# Complex lipids and acylcarnitines in blood plasma of lean db/m control mice during the light phase

EDTA plasma from 10-month-old male db/m mice, the lean controls for the db/db leptin-receptor-deficient diabetes model, was collected at ZT5, during the rest phase. The mice were fed standard chow. Lipophilic metabolites were profiled by untargeted reversed-phase UPLC-MS/MS in positive ion mode.

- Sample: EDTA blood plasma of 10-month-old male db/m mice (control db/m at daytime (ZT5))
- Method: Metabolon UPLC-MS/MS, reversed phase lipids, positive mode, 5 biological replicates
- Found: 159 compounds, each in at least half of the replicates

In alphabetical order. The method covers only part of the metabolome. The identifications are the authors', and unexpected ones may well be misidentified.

- alpha-Tocopherol
- Arachidonoylcholine
- beta-Sitosterol
- Bilirubin
- Biliverdin
- Campesterol
- CAR 10:0
- CAR 10:1
- CAR 12:0
- CAR 12:1
- CAR 14:0
- CAR 14:1
- CAR 15:0
- CAR 16:0
- CAR 16:0;OH
- CAR 16:1
- CAR 17:0
- CAR 18:0
- CAR 18:0;DC
- CAR 18:1
- CAR 18:1;DC
- CAR 18:1;OH
- CAR 18:2
- CAR 18:3
- CAR 20:0
- CAR 20:1
- CAR 20:2
- CAR 20:3
- CAR 20:4
- CAR 22:0
- CAR 24:0
- CAR 24:1
- CAR 8:0
- Carotene diol
- Cer 18:0;O2/16:0
- Cer 18:1;O2/16:0
- Cer 18:1;O2/18:0
- Cer 18:2;O2/22:0
- Cer 38:1;O2
- Cer 40:2;O2
- Cer 42:3;O2
- Cholesterol
- DG 16:0_18:2
- DG 16:0_20:4
- DG 16:1_18:2
- DG 18:0/20:4
- DG 18:1_18:1
- DG 18:1_18:2
- DG 18:1_20:4
- DG 18:2_18:2
- DG 18:2_18:3
- DG 18:2_20:4
- DG 18:2_22:6
- DG 34:3
- Docosahexaenoylcholine
- gamma-Tocopherol or beta-Tocopherol
- Heme
- HexCer 18:1;O2/16:0
- HexCer 18:1;O2/18:0
- Linoleoylcholine
- LPC 16:0
- LPC 16:1
- LPC 18:0
- LPC 18:1
- LPC 18:2
- LPC 18:3
- LPC 20:4
- LPC 24:0
- LPE 16:0
- LPE 18:0
- LPE 18:1
- LPE 18:2
- LPE 20:4
- LPE P-16:0
- LPE P-18:0
- LPE P-18:1
- Oleoyl ethanolamide
- Palmitoylcholine
- PC 14:0/16:0
- PC 14:0/20:4
- PC 16:0/16:0
- PC 16:0/16:1
- PC 16:0/18:0
- PC 16:0/18:1
- PC 16:0/18:2
- PC 16:0/18:3
- PC 16:0/20:4
- PC 16:0/22:6
- PC 16:1/18:3
- PC 18:0/18:1
- PC 18:0/18:2
- PC 18:0/20:4
- PC 18:0/22:6
- PC 18:1/22:6
- PC 18:2/18:2
- PC 18:2/18:3
- PC 18:2/20:4
- PC P-16:0/16:0
- PC P-16:0/18:1
- PC P-16:0/18:2
- PC P-16:0/20:4
- PE 16:0/18:1
- PE 16:0/18:2
- PE 16:0/20:4
- PE 16:0/22:6
- PE 16:0_16:0
- PE 18:0/18:1
- PE 18:0/18:2
- PE 18:0/20:4
- PE 18:1/18:2
- PE 18:1/20:4
- PE 18:2/20:4
- PE 18:2_18:2
- PE P-16:0/18:1
- PE P-16:0/18:2
- PE P-16:0/20:4
- PE P-18:0/18:1
- PE P-18:0/18:2
- PE P-18:0/20:4
- PI 16:0/18:2
- PI 16:0/20:4
- PI 18:0/18:2
- PI 18:0/20:4
- PI 18:1/20:4
- Protoporphyrin IX
- Retinal
- Retinol
- SM 18:0;O2/16:0
- SM 18:0;O2/22:0
- SM 18:1;O2/14:0 or SM 16:1;O2/16:0
- SM 18:1;O2/18:0
- SM 18:1;O2/18:1 or SM 18:2;O2/18:0
- SM 18:1;O2/22:0
- SM 18:1;O2/22:1 or SM 18:2;O2/22:0 or SM 16:1;O2/24:1
- SM 18:1;O2/23:0
- SM 18:1;O2/24:0
- SM 18:1;O2/24:1 or SM 18:2;O2/24:0
- SM 18:2;O2/16:0 or SM 18:1;O2/16:1
- SM 18:2;O2/18:1
- SM 18:2;O2/23:1
- SM 18:2;O2/24:2
- SM 32:2;O2
- SM 33:1;O2
- SM 34:1;O2
- SM 35:1;O2
- SM 36:0;O2
- SM 37:1;O2
- SM 38:1;O2
- SM 38:2;O2
- SM 39:1;O2
- SM 39:2;O2
- SM 40:3;O2
- SM 41:2;O2
- SM 42:3;O2
- Sphingadienine
- Sphinganine
- Sphinganine 1-phosphate
- Sphingosine
- Stearoylcholine

The list is dominated by phosphatidylcholines, phosphatidylethanolamines including plasmalogens, sphingomyelins, ceramides, diacylglycerols and long-chain acylcarnitines, as expected for plasma. Plant sterols such as campesterol and beta-sitosterol come from the chow. Heme and protoporphyrin IX may partly reflect red-cell lysis during cardiac puncture.